# TPP2 Tripeptidyl-peptidase 2, Arabidopsis thaliana [F4JVN6]

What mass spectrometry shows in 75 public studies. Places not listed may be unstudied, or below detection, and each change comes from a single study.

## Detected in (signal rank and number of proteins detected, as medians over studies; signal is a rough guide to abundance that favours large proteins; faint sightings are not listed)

* leaf epidermis (Arabidopsis thaliana with Fusarium graminearum) | no. 120 of 3600 (1 study)
* seed | no. 96 of 1400 (3 studies, 49 to 140)
* leaf epidermis | no. 180 of 3700 (1 study)
* dry seed | no. 210 of 2800 (1 study)
* root | no. 310 of 5700 (6 studies, 160 to 810)
* cell suspension culture | no. 320 of 4800 (1 study)
* whole plant | no. 330 of 4600 (5 studies, 170 to 2800)
* seedling | no. 390 of 3900 (20 studies, middle half 270 to 530)
* shoot | no. 430 of 4400 (5 studies, 310 to 680)
* seedling (Arabidopsis thaliana with Actinacidiphila bryophytorum) | no. 320 of 2400 (1 study)
* seedling (Arabidopsis thaliana with Actinacidiphila cocklensis) | no. 320 of 2400 (1 study)
* mature pollen | no. 440 of 3700 (1 study)
* leaf | no. 400 of 2600 (14 studies, middle half 290 to 700)
* rosette | no. 670 of 2500 (5 studies, 360 to 1100)
* cultured cells | no. 810 of 3500 (3 studies, 190 to 960)
* leaf trichomes | no. 620 of 940 (1 study)
* embryo | no. 960 of 1900 (1 study)

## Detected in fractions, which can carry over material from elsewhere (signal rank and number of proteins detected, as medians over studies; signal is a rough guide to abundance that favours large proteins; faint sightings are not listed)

* cultured cells, clathrin-coated vesicles | no. 32 of 3400 (1 study)
* seed, monosomes | no. 66 of 6300 (1 study)
* leaf, ammonium sulfate fraction | no. 51 of 1300 (1 study)
* leaf, membranes | no. 130 of 2600 (1 study)
* seed, polysomes | no. 190 of 5300 (1 study)
* cotyledon, soluble fraction | no. 110 of 1800 (1 study)
* leaf, chloroplasts | no. 220 of 1400 (1 study)
* root, plasma membrane | no. 430 of 4800 (1 study)
* leaf, soluble fraction | no. 280 of 2000 (2 studies, 110 to 460)
* leaf apoplast, apoplastic fluid (Arabidopsis thaliana with Albugo laibachii) | no. 290 of 2000 (1 study)
* leaf apoplast, apoplastic fluid | no. 280 of 1800 (1 study)
* hypocotyl, cytosol | no. 360 of 2900 (1 study)
* leaf, apoplastic fluid | no. 260 of 1300 (1 study)
* leaf apoplast, apoplastic fluid (Arabidopsis thaliana with Albugo candida) | no. 350 of 2000 (1 study)
* leaf, cell wall | no. 490 of 2300 (1 study)
* inflorescence, nuclei-enriched extract | no. 600 of 3200 (1 study)
* cell suspension culture, soluble fraction | no. 1300 of 6000 (1 study)

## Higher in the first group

* leaves of 28-day-old Arabidopsis thaliana plants; pNHP1 line vs wild type: 1.8× (n=3)
* leaves of 28-day-old Arabidopsis thaliana plants; pNHP2 line vs wild type: 1.8× (n=3)
* seeds of Arabidopsis thaliana accession Cvi-0 vs seeds of Arabidopsis thaliana accession Col-0; Cvi-0 vs Col-0, imbibed seeds, monosomal fraction: 4.8× (n=3)
* seeds of Arabidopsis thaliana accession Cvi-0 vs seeds of Arabidopsis thaliana accession Col-0; Cvi-0 vs Col-0, imbibed seeds, polysomal fraction: 3.6× (n=3)
* Arabidopsis thaliana Col-0 plants; carbon starvation vs control with carbon: 1.5× (n=4)
* Arabidopsis thaliana plants; nitrogen starvation vs control with nitrogen, in atg5 knockout: 1.7× (n=4)
* Arabidopsis thaliana plants; nitrogen starvation vs control with nitrogen, in atg7 knockout: 1.6× (n=4)
* Arabidopsis thaliana plants; nitrogen starvation vs control with nitrogen, in atg8 nine-gene mutant: 1.5× (n=4)

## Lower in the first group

* seeds of Arabidopsis thaliana Col-0; 48 h vs 26 h after imbibition: 2.4× (n=3)
* seeds of Arabidopsis thaliana Col-0; 72 h vs 48 h after imbibition: 3× (n=3)
* seeds of Arabidopsis thaliana accession Cvi-0; imbibed (48 h) vs after-ripened seeds, monosomal fraction: 3.6× (n=3)
* 3-day-old Arabidopsis thaliana seedlings; heterozygous uS10c deletion vs wild type: 1.6× (n=3)

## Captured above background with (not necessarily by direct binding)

* streptavidin pull-downs of biotinylated proteins from Arabidopsis thaliana seedlings expressing TurboID; ERC1-TurboID pull-down vs TurboID alone: 23× (n=3)
* m7GTP cap pull-downs from whole wild-type Col-0 Arabidopsis thaliana plants vs blank agarose bead pull-downs from whole wild-type Col-0 Arabidopsis thaliana plants; m7GTP cap pull-down vs blank agarose bead control, TuMV-infected: quantified only in WT TuMV cap (n=2)

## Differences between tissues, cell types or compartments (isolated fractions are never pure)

* Arabidopsis thaliana; purified trichomes vs trichome-depleted leaf: 3.2× lower (n=4)